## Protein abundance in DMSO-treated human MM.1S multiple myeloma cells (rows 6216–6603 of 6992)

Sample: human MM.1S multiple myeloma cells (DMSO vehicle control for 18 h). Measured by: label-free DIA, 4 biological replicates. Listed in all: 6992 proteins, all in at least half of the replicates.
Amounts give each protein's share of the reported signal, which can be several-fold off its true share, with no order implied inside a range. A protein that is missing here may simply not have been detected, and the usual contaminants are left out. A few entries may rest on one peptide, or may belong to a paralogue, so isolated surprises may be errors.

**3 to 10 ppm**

| gene | description |
| --- | --- |
| ABAT | 4-aminobutyrate aminotransferase, mitochondrial |
| ABCB7 | Iron-sulfur clusters transporter ABCB7, mitochondrial |
| ACSM3 | Acyl-coenzyme A synthetase ACSM3, mitochondrial |
| ACTR3B/ACTR3C | Actin-related protein 3B |
| ADAM17 | Disintegrin and metalloproteinase domain-containing protein 17 |
| ADAM28 | Disintegrin and metalloproteinase domain-containing protein 28 |
| AGPAT3 | 1-acyl-sn-glycerol-3-phosphate acyltransferase gamma |
| AHR | Aryl hydrocarbon receptor |
| AKT3 | RAC-gamma serine/threonine-protein kinase |
| ALAS1 | 5-aminolevulinate synthase, non-specific, mitochondrial |
| ALKBH8 | tRNA (carboxymethyluridine(34)-5-O)-methyltransferase ALKBH8 |
| ALOX5 | Polyunsaturated fatty acid 5-lipoxygenase |
| AMDHD2 | N-acetylglucosamine-6-phosphate deacetylase |
| AMOTL1 | Angiomotin-like protein 1 |
| ANAPC13 | Anaphase-promoting complex subunit 13 |
| ANKRD50 | Ankyrin repeat domain-containing protein 50 |
| ANO6 | Anoctamin-6 |
| AP5S1 | AP-5 complex subunit sigma-1 |
| APOL1 | Apolipoprotein L1 |
| APPBP2 | Amyloid protein-binding protein 2 |
| ARHGAP12 | Rho GTPase-activating protein 12 |
| ARHGAP5 | Rho GTPase-activating protein 5 |
| ARHGEF1 | Rho guanine nucleotide exchange factor 1 |
| ARMC10 | Armadillo repeat-containing protein 10 |
| ASB3 | Ankyrin repeat and SOCS box protein 3 |
| ASB6 | Ankyrin repeat and SOCS box protein 6 |
| ASXL2 | Putative Polycomb group protein ASXL2 |
| ATAD2B | ATPase family AAA domain-containing protein 2B |
| ATG2B | Autophagy-related protein 2 homolog B |
| ATP13A3 | Polyamine-transporting ATPase 13A3 |
| ATP6V1A | V-type proton ATPase catalytic subunit A |
| B4GALT3 | Beta-1,4-galactosyltransferase 3 |
| BCDIN3D | RNA 5'-monophosphate methyltransferase |
| BCL3 | B-cell lymphoma 3 protein |
| BDP1 | Transcription factor TFIIIB component B'' homolog |
| BHMT | Betaine--homocysteine S-methyltransferase 1 |
| BICRA | BRD4-interacting chromatin-remodeling complex-associated protein |
| BIN1 | Myc box-dependent-interacting protein 1 |
| C16orf54 | Transmembrane protein C16orf54 |
| C1orf21 | Uncharacterized protein C1orf21 |
| C2CD2L | Phospholipid transfer protein C2CD2L |
| C4A/C4B | Complement C4-A |
| CASP8AP2 | CASP8-associated protein 2 |
| CAV1 | Caveolin-1 |
| CBX4 | E3 SUMO-protein ligase CBX4 |
| CBX7 | Chromobox protein homolog 7 |
| CCDC14 | Coiled-coil domain-containing protein 14 |
| CCDC158 | Coiled-coil domain-containing protein 158 |
| CCDC90B | Coiled-coil domain-containing protein 90B, mitochondrial |
| CCHCR1 | Coiled-coil alpha-helical rod protein 1 |
| CCNE1 | G1/S-specific cyclin-E1 |
| CCNT2 | Cyclin-T2 |
| CDAN1 | Codanin-1 |
| CDC42EP4 | Cdc42 effector protein 4 |
| CDK16/CDK17 | Cyclin-dependent kinase 16 |
| CDNF | Cerebral dopamine neurotrophic factor |
| CEP112 | Centrosomal protein of 112 kDa |
| CEP120 | Centrosomal protein of 120 kDa |
| CEP164 | Centrosomal protein of 164 kDa |
| CEP20 | Centrosomal protein 20 |
| CEP57 | Centrosomal protein of 57 kDa |
| CEP63 | Centrosomal protein of 63 kDa |
| CEP68 | Centrosomal protein of 68 kDa |
| CEP83 | Centrosomal protein of 83 kDa |
| CES2 | Cocaine esterase |
| CHD7 | Chromodomain-helicase-DNA-binding protein 7 |
| CKMT1A | Creatine kinase U-type, mitochondrial |
| CLK4 | Dual specificity protein kinase CLK4 |
| CLOCK | Circadian locomoter output cycles protein kaput |
| CLTCL1 | Clathrin heavy chain 2 |
| CMIP | C-Maf-inducing protein |
| CNKSR1 | Connector enhancer of kinase suppressor of ras 1 |
| CRAMP1 | Protein cramped-like |
| CROT | Peroxisomal carnitine O-octanoyltransferase |
| CSRP2 | Cysteine and glycine-rich protein 2 |
| CTNNAL1 | Alpha-catulin |
| CYP51A1 | Lanosterol 14-alpha demethylase |
| D2HGDH | D-2-hydroxyglutarate dehydrogenase, mitochondrial |
| DAB2 | Disabled homolog 2 |
| DALRD3 | DALR anticodon-binding domain-containing protein 3 |
| DCAF10 | DDB1- and CUL4-associated factor 10 |
| DCAF15 | DDB1- and CUL4-associated factor 15 |
| DENND2B | DENN domain-containing protein 2B |
| DFFB | DNA fragmentation factor subunit beta |
| DHX40 | Probable ATP-dependent RNA helicase DHX40 |
| DNA2 | DNA replication ATP-dependent helicase/nuclease DNA2 |
| DNAAF2 | Protein kintoun |
| DNAH12 | Dynein axonemal heavy chain 12 |
| DNAJB12 | DnaJ homolog subfamily B member 12 |
| DNAJC6 | Auxilin |
| DNM2 | Dynamin-2 |
| DOP1B | Protein DOP1B |
| DTWD1 | tRNA-uridine aminocarboxypropyltransferase 1 |
| DTX3 | Probable E3 ubiquitin-protein ligase DTX3 |
| DYNC2I1 | Cytoplasmic dynein 2 intermediate chain 1 |
| E2F3/E2F2 | Transcription factor E2F3 |
| ECEL1 | Endothelin-converting enzyme-like 1 |
| EEF1D | Elongation factor 1-delta |
| EIF2AK3 | Eukaryotic translation initiation factor 2-alpha kinase 3 |
| ELK1 | ETS domain-containing protein Elk-1 |
| ELOVL1 | Very long chain fatty acid elongase 1 |
| EOLA1/EOLA2 | Protein EOLA1 |
| EPC2 | Enhancer of polycomb homolog 2 |
| ERF | ETS domain-containing transcription factor ERF |
| ERLIN1 | Erlin-1 |
| ERVK-6/ERVK-10/HERVK_113/… | Endogenous retrovirus group K member 6 Pol protein |
| ESRRA | Steroid hormone receptor ERR1 |
| FAHD2B | Oxaloacetate tautomerase FAHD2B, mitochondrial |
| FAM185A | Protein FAM185A |
| FAM193B | Protein FAM193B |
| FAM210A | Protein FAM210A |
| FAM83D | Protein FAM83D |
| FANCA | Fanconi anemia group A protein |
| FBRS | Probable fibrosin-1 |
| FBXO4 | F-box only protein 4 |
| FBXW2 | F-box/WD repeat-containing protein 2 |
| FBXW5 | F-box/WD repeat-containing protein 5 |
| FCMR | Immunoglobulin mu Fc receptor |
| FHL1 | Four and a half LIM domains protein 1 |
| FMNL2 | Formin-like protein 2 |
| FNDC3B | Fibronectin type III domain-containing protein 3B |
| FOXJ2 | Forkhead box protein J2 |
| FOXO1 | Forkhead box protein O1 |
| FOXP2 | Forkhead box protein P2 |
| FYN | Tyrosine-protein kinase Fyn |
| GHDC | GH3 domain-containing protein |
| GID4 | Glucose-induced degradation protein 4 homolog |
| GORAB | RAB6-interacting golgin |
| GPRIN1 | G protein-regulated inducer of neurite outgrowth 1 |
| GRB7 | Growth factor receptor-bound protein 7 |
| GSE1 | Genetic suppressor element 1 |
| GSTZ1 | Maleylacetoacetate isomerase |
| GZF1 | GDNF-inducible zinc finger protein 1 |
| HLTF | Helicase-like transcription factor |
| HOMER1 | Homer protein homolog 1 |
| HPCAL4 | Hippocalcin-like protein 4 |
| HPDL | 4-hydroxyphenylpyruvate dioxygenase-like protein |
| HPS4 | BLOC-3 complex member HPS4 |
| HS2ST1 | Heparan sulfate 2-O-sulfotransferase 1 |
| HSDL1 | Inactive hydroxysteroid dehydrogenase-like protein 1 |
| HSPBAP1 | HSPB1-associated protein 1 |
| HTD2 | Hydroxyacyl-thioester dehydratase type 2, mitochondrial |
| HYLS1 | Centriolar and ciliogenesis-associated protein HYLS1 |
| ICE1 | Little elongation complex subunit 1 |
| IDS | Iduronate 2-sulfatase |
| IFT20 | Intraflagellar transport protein 20 homolog |
| IL4I1 | L-amino-acid oxidase |
| INA | Alpha-internexin |
| INF2 | Inverted formin-2 |
| INPP5F | Phosphatidylinositide phosphatase SAC2 |
| INTS6L | Integrator complex subunit 6-like |
| IRF8 | Interferon regulatory factor 8 |
| ITFG2 | KICSTOR complex protein ITFG2 |
| ITGA8 | Integrin alpha-8 |
| ITGAV | Integrin alpha-V |
| JMJD7 | Bifunctional peptidase and (3S)-lysyl hydroxylase JMJD7 |
| KBTBD2 | Kelch repeat and BTB domain-containing protein 2 |
| KDM4C | Lysine-specific demethylase 4C |
| KDM5A | Lysine-specific demethylase 5A |
| KHDRBS2 | KH domain-containing, RNA-binding, signal transduction-associated protein 2 |
| KIAA0753 | Protein moonraker |
| KIF1C | Kinesin-like protein KIF1C |
| KIFC3 | Kinesin-like protein KIFC3 |
| KLHL11 | Kelch-like protein 11 |
| KLHL20 | Kelch-like protein 20 |
| KPTN | KICSTOR complex protein kaptin |
| KSR1 | Kinase suppressor of Ras 1 |
| LAD1 | Ladinin-1 |
| LAMP5 | Lysosome-associated membrane glycoprotein 5 |
| LARP1B | La-related protein 1B |
| LCMT2 | tRNA wybutosine-synthesizing protein 4 |
| LEFTY2/LEFTY1 | Left-right determination factor 2 |
| LENG9 | Leukocyte receptor cluster member 9 |
| LIPT1 | Lipoyl amidotransferase LIPT1, mitochondrial |
| LIPT2 | Octanoyl-[acyl-carrier-protein]:protein N-octanoyltransferase LIPT2, mitochondrial |
| LPCAT4 | Lysophospholipid acyltransferase LPCAT4 |
| LRRC42 | Leucine-rich repeat-containing protein 42 |
| MAD2L1BP | MAD2L1-binding protein |
| MADD | MAP kinase-activating death domain protein |
| MAP3K11 | Mitogen-activated protein kinase kinase kinase 11 |
| MAP3K5 | Mitogen-activated protein kinase kinase kinase 5 |
| MAP4K3 | Mitogen-activated protein kinase kinase kinase kinase 3 |
| MAP9 | Microtubule-associated protein 9 |
| MAPT | Microtubule-associated protein tau |
| MARCHF7 | E3 ubiquitin-protein ligase MARCHF7 |
| MBTD1 | MBT domain-containing protein 1 |
| MEAK7 | MTOR-associated protein MEAK7 |
| MED30 | Mediator of RNA polymerase II transcription subunit 30 |
| MEIS1 | Homeobox protein Meis1 |
| MELTF | Melanotransferrin |
| METAP2 | Methionine aminopeptidase 2 |
| METTL17 | Ribosome assembly protein METTL17, mitochondrial |
| METTL21A | Protein N-lysine methyltransferase METTL21A |
| METTL9 | Protein-L-histidine N-pros-methyltransferase |
| MEX3D | RNA-binding protein MEX3D |
| MICU1 | Calcium uptake protein 1, mitochondrial |
| MIGA1 | Mitoguardin 1 |
| MINDY2 | Ubiquitin carboxyl-terminal hydrolase MINDY-2 |
| MLLT10 | Protein AF-10 |
| MNX1 | Motor neuron and pancreas homeobox protein 1 |
| MOSPD2 | Motile sperm domain-containing protein 2 |
| MPHOSPH8 | M-phase phosphoprotein 8 |
| MPZL1 | Myelin protein zero-like protein 1 |
| MTMR4 | Phosphatidylinositol-3,5-bisphosphate 3-phosphatase MTMR4 |
| MYBL2 | Myb-related protein B |
| NAAA | N-acylethanolamine-hydrolyzing acid amidase |
| NCAM1 | Neural cell adhesion molecule 1 |
| NCEH1 | Neutral cholesterol ester hydrolase 1 |
| NCKAP1 | Nck-associated protein 1 |
| NCOR1 | Nuclear receptor corepressor 1 |
| NFIA | Nuclear factor 1 A-type |
| NIN | Ninein |
| NME4 | Nucleoside diphosphate kinase, mitochondrial |
| NOTCH1 | Neurogenic locus notch homolog protein 1 |
| NPTN | Neuroplastin |
| NUFIP1 | FMR1-interacting protein NUFIP1 |
| NWD1 | NACHT domain- and WD repeat-containing protein 1 |
| OCLN | Occludin |
| OGFOD2 | 2-oxoglutarate and iron-dependent oxygenase domain-containing protein 2 |
| OPA1 | Dynamin-like 120 kDa protein, mitochondrial |
| ORMDL3 | ORM1-like protein 3 |
| PACS2 | Phosphofurin acidic cluster sorting protein 2 |
| PAIP2B | Polyadenylate-binding protein-interacting protein 2B |
| PALS1 | Protein PALS1 |
| PARP12 | Protein mono-ADP-ribosyltransferase PARP12 |
| PCGF5 | Polycomb group RING finger protein 5 |
| PCM1 | Pericentriolar material 1 protein |
| PDIK1L | Serine/threonine-protein kinase PDIK1L |
| PDLIM7 | PDZ and LIM domain protein 7 |
| PHACTR2 | Phosphatase and actin regulator 2 |
| PIGK | GPI-anchor transamidase |
| PIGS | GPI-anchor transamidase component PIGS |
| PIK3C2B | Phosphatidylinositol 4-phosphate 3-kinase C2 domain-containing subunit beta |
| PIP4P1 | Type 1 phosphatidylinositol 4,5-bisphosphate 4-phosphatase |
| PITPNC1 | Cytoplasmic phosphatidylinositol transfer protein 1 |
| PKP3 | Plakophilin-3 |
| PLCB1 | 1-phosphatidylinositol 4,5-bisphosphate phosphodiesterase beta-1 |
| PLCD1 | 1-phosphatidylinositol 4,5-bisphosphate phosphodiesterase delta-1 |
| PLEC | Plectin |
| PLS3 | Plastin-3 |
| PLXNB2 | Plexin-B2 |
| PNPLA6 | Patatin-like phospholipase domain-containing protein 6 |
| POGLUT3 | Protein O-glucosyltransferase 3 |
| PPP1R3D | Protein phosphatase 1 regulatory subunit 3D |
| PPRC1 | Peroxisome proliferator-activated receptor gamma coactivator-related protein 1 |
| PPTC7 | Protein phosphatase PTC7 homolog |
| PRPF40B | Pre-mRNA-processing factor 40 homolog B |
| PRR14 | Proline-rich protein 14 |
| PRR14L | Protein PRR14L |
| PTPN3 | Tyrosine-protein phosphatase non-receptor type 3 |
| PTPN9 | Tyrosine-protein phosphatase non-receptor type 9 |
| PTPRB | Receptor-type tyrosine-protein phosphatase beta |
| PTPRF | Receptor-type tyrosine-protein phosphatase F |
| PTPRK | Receptor-type tyrosine-protein phosphatase kappa |
| QSER1 | Glutamine and serine-rich protein 1 |
| R3HDM2 | R3H domain-containing protein 2 |
| RAB12 | Ras-related protein Rab-12 |
| RALB | Ras-related protein Ral-B |
| RAP1A | Ras-related protein Rap-1A |
| RAPGEF2 | Rap guanine nucleotide exchange factor 2 |
| REEP1 | Receptor expression-enhancing protein 1 |
| RESF1 | Retroelement silencing factor 1 |
| REST | RE1-silencing transcription factor |
| RFX7 | DNA-binding protein RFX7 |
| RHBDF2 | Inactive rhomboid protein 2 |
| RHOT1 | Mitochondrial Rho GTPase 1 |
| RIPOR1 | Rho family-interacting cell polarization regulator 1 |
| RNF146 | E3 ubiquitin-protein ligase RNF146 |
| RNF41 | E3 ubiquitin-protein ligase NRDP1 |
| RSRP1 | Arginine/serine-rich protein 1 |
| RTL8C/RTL8B/RTL8A | Retrotransposon Gag-like protein 8C |
| RXRA | Retinoic acid receptor RXR-alpha |
| SARM1 | NAD(+) hydrolase SARM1 |
| SASS6 | Spindle assembly abnormal protein 6 homolog |
| SCLT1 | Sodium channel and clathrin linker 1 |
| SEC62 | Translocation protein SEC62 |
| SEMA4B | Semaphorin-4B |
| SENP8 | Sentrin-specific protease 8 |
| SEPTIN8 | Septin-8 |
| SETD1B | Histone-lysine N-methyltransferase SETD1B |
| SGO1 | Shugoshin 1 |
| SGSH | N-sulphoglucosamine sulphohydrolase |
| SH2D3C | SH2 domain-containing protein 3C |
| SH3RF3 | E3 ubiquitin-protein ligase SH3RF3 |
| SHPRH | E3 ubiquitin-protein ligase SHPRH |
| SIN3B | Paired amphipathic helix protein Sin3b |
| SIPA1L1 | Signal-induced proliferation-associated 1-like protein 1 |
| SLC12A7 | Solute carrier family 12 member 7 |
| SLC25A1 | Tricarboxylate transport protein, mitochondrial |
| SLC38A1 | Sodium-coupled neutral amino acid symporter 1 |
| SLC38A9 | Neutral amino acid transporter 9 |
| SLC9A6 | Sodium/hydrogen exchanger 6 |
| SLMAP | Sarcolemmal membrane-associated protein |
| SMPD1 | Sphingomyelin phosphodiesterase |
| SNRK | SNF-related serine/threonine-protein kinase |
| SNX20 | Sorting nexin-20 |
| SNX25 | Sorting nexin-25 |
| SOX2 | Transcription factor SOX-2 |
| SP4 | Transcription factor Sp4 |
| SPAG1 | Sperm-associated antigen 1 |
| SPINK2 | Serine protease inhibitor Kazal-type 2 |
| SPNS1 | Protein spinster homolog 1 |
| SPTLC2 | Serine palmitoyltransferase 2 |
| STAMBPL1 | AMSH-like protease |
| STAT4 | Signal transducer and activator of transcription 4 |
| STK25 | Serine/threonine-protein kinase 25 |
| STON2 | Stonin-2 |
| STX18 | Syntaxin-18 |
| SUV39H1 | Histone-lysine N-methyltransferase SUV39H1 |
| SVIL | Supervillin |
| SYNJ2BP | Synaptojanin-2-binding protein |
| SYTL2 | Synaptotagmin-like protein 2 |
| TADA3 | Transcriptional adapter 3 |
| TAF13 | Transcription initiation factor TFIID subunit 13 |
| TAFAZZIN | Tafazzin |
| TAOK3 | Serine/threonine-protein kinase TAO3 |
| TASP1 | Threonine aspartase 1 |
| TBC1D12 | TBC1 domain family member 12 |
| TBC1D22B | TBC1 domain family member 22B |
| TBC1D9 | TBC1 domain family member 9 |
| TDRKH | Tudor and KH domain-containing protein |
| TESPA1 | Protein TESPA1 |
| TLNRD1 | Talin rod domain-containing protein 1 |
| TMCC3 | Transmembrane and coiled-coil domain protein 3 |
| TMED4 | Transmembrane emp24 domain-containing protein 4 |
| TMEM135 | Transmembrane protein 135 |
| TMLHE | Trimethyllysine dioxygenase, mitochondrial |
| TNFRSF13B | Tumor necrosis factor receptor superfamily member 13B |
| TOMM40 | Mitochondrial import receptor subunit TOM40 homolog |
| TRAK1 | Trafficking kinesin-binding protein 1 |
| TRMO | tRNA (adenine(37)-N6)-methyltransferase |
| TRMT2B | tRNA (uracil-5-)-methyltransferase homolog B |
| TTC9 | Tetratricopeptide repeat protein 9A |
| TUBGCP5 | Gamma-tubulin complex component 5 |
| TUFT1 | Tuftelin |
| TWSG1 | Twisted gastrulation protein homolog 1 |
| UCHL5 | Ubiquitin carboxyl-terminal hydrolase |
| UGT2B11/UGT2B4/UGT2B7/… | UDP-glucuronosyltransferase 2B11 |
| ULK1 | Serine/threonine-protein kinase ULK1 |
| UNC119 | Protein unc-119 homolog A |
| USP32 | Ubiquitin carboxyl-terminal hydrolase 32 |
| UXS1 | UDP-glucuronic acid decarboxylase 1 |
| VEZT | Vezatin |
| WDR73 | Integrator complex assembly factor WDR73 |
| WNT5B | Protein Wnt-5b |
| XPR1 | Solute carrier family 53 member 1 |
| YJU2B | Probable splicing factor YJU2B |
| ZBTB33 | Transcriptional regulator Kaiso |
| ZBTB40 | Zinc finger and BTB domain-containing protein 40 |
| ZBTB5 | Zinc finger and BTB domain-containing protein 5 |
| ZCCHC10 | Zinc finger CCHC domain-containing protein 10 |
| ZCCHC9 | Zinc finger CCHC domain-containing protein 9 |
| ZDBF2 | DBF4-type zinc finger-containing protein 2 |
| ZMYND11 | Zinc finger MYND domain-containing protein 11 |
| ZNF22 | Zinc finger protein 22 |
| ZNF316 | Zinc finger protein 316 |
| ZNF511 | Zinc finger protein 511 |
| ZNF552 | Zinc finger protein 552 |
| ZNF652 | Zinc finger protein 652 |
| ZNF654 | Zinc finger protein 654 |
| ZNHIT1 | Zinc finger HIT domain-containing protein 1 |

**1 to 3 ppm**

| symbol | protein name |
| --- | --- |
| ADNP2 | Activity-dependent neuroprotector homeobox protein 2 |
| ANKRD27 | Ankyrin repeat domain-containing protein 27 |
| ATP6V1G2 | V-type proton ATPase subunit G 2 |
| BHLHA15 | Class A basic helix-loop-helix protein 15 |
| CD82 | CD82 antigen |
| CNNM3 | Metal transporter CNNM3 |
| CNOT6 | CCR4-NOT transcription complex subunit 6 |
| CPNE2 | Copine-2 |
| DHRS13 | Dehydrogenase/reductase SDR family member 13 |
| EMB | Embigin |
| HIVEP1 | Zinc finger protein 40 |
| IMPDH2 | Inosine-5'-monophosphate dehydrogenase |
| ITPR2 | Inositol 1,4,5-trisphosphate-gated calcium channel ITPR2 |
| LRRC45 | Leucine-rich repeat-containing protein 45 |
| MSI2 | RNA-binding protein Musashi homolog 2 |
| NSD1 | Histone-lysine N-methyltransferase, H3 lysine-36 specific |
| PISD | Phosphatidylserine decarboxylase proenzyme, mitochondrial |
| PUSL1 | tRNA pseudouridine synthase-like 1 |
| RALGAPA2 | Ral GTPase-activating protein subunit alpha-2 |
| RGL2 | Ral guanine nucleotide dissociation stimulator-like 2 |
| RTEL1 | Regulator of telomere elongation helicase 1 |
| SFMBT2 | Scm-like with four MBT domains protein 2 |
| STXBP5 | Syntaxin-binding protein 5 |
| TRDMT1 | tRNA (cytosine(38)-C(5))-methyltransferase |
| TRIM3 | Tripartite motif-containing protein 3 |
| ZGRF1 | 5'-3' DNA helicase ZGRF1 |
| ZYG11B | Protein zyg-11 homolog B |